## Metabolites identified in purple carrot (Daucus carota) root by LC-MS/MS

Purple carrot root was extracted with ethanol and analysed by reversed-phase LC-MS/MS in positive ion mode. Compounds were identified by matching their fragment spectra to reference libraries.

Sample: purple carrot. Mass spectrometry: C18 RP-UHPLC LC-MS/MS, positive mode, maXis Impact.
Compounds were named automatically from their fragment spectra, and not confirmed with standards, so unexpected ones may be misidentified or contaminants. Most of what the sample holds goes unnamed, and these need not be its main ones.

N6-Succinyladenosine
Phenylalanine
Tryptophan
Tyrosine

The matches are aromatic amino acids and a purine nucleoside, which are general plant metabolites.